## Rattus norvegicus Zbtb8os Protein archease [M0R5Y9]

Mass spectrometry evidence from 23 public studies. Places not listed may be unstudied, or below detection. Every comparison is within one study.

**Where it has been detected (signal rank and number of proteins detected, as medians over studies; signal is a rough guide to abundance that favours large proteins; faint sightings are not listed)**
* right atrium	#330 of 5700 (1 study)
* left atrium	#360 of 5600 (1 study)
* right ventricle	#490 of 5300 (1 study)
* left ventricle	#530 of 5400 (1 study)
* cerebellum molecular layer	#850 of 5100 (1 study)
* bone marrow mesenchymal stromal cells	#1000 of 7300 (1 study)
* cerebellar white matter	#930 of 4900 (1 study)
* kidney tubules	#1400 of 5900 (1 study)
* urine	#810 of 1900 (1 study)
* NR8383 cells	#1500 of 6000 (1 study)
* kidney	#1900 of 7300 (3 studies, 1400 to 2500)
* PC12 cells	#1600 of 3900 (1 study)
* INS-1 cells	#2000 of 5000 (1 study)
* skeletal muscle	#1700 of 3400 (1 study)
* glomerulus	#2300 of 6200 (1 study)
* INS-1E cells	#3200 of 10000 (1 study)
* liver	#2200 of 4300 (4 studies, 1800 to 2500)
* testis	#2500 of 5600 (1 study)
* heart	#2800 of 5500 (4 studies, 1700 to 4300)
* spinal cord	#3100 of 6700 (2 studies, 2000 to 4100)
* lung	#2700 of 5100 (1 study)
* medial prefrontal cortex	#2800 of 4500 (1 study)
* frontal cortex	#2800 of 4800 (1 study)
* neurointermediate lobe of pituitary	#3700 of 7000 (1 study)

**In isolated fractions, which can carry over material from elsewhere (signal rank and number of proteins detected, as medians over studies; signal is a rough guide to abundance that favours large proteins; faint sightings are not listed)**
* INS-1E cells, cytoplasm	#1500 of 6800 (1 study)

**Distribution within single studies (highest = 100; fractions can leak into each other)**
* kidney 100, skeletal muscle 59, testis 39, lung 31
* fractions of INS-1E cells: cytoplasm 100, whole 36

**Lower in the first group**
* colonic epithelial cells isolated from male Wistar Munich rats | bile acid diet (1% w/w, 10 days) vs control diet | 1.3x (n=5)

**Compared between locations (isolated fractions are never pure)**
* Rattus norvegicus INS-1E cells | cytoplasm vs total lysate | 2.2x higher (n=3)
* Rattus norvegicus INS-1E cells | nucleus vs total lysate | quantified only in total (n=3)
* Rattus norvegicus | lung vs kidney | 3.4x lower (n=4)
* Rattus norvegicus | leg muscle vs kidney | 1.6x lower (n=4)
* Rattus norvegicus | testis vs kidney | 2.5x lower (n=4)